Glycine max LOC100793768 (Enoyl reductase (ER) domain-containing protein)

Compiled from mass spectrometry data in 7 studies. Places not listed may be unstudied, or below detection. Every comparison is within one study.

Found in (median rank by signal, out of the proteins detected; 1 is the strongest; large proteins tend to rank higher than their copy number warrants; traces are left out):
• miso (microbial community with Glycine max)	#160 of 1200 (1 study)
• alternative protein food	#450 of 4300 (1 study)
• root	#1000 of 5500 (1 study)
• seed	#840 of 3500 (1 study)
• radicle	#850 of 3100 (1 study)
• leaf	#1100 of 4500 (2 studies, 960 to 1300)
• tofu	#720 of 1300 (1 study)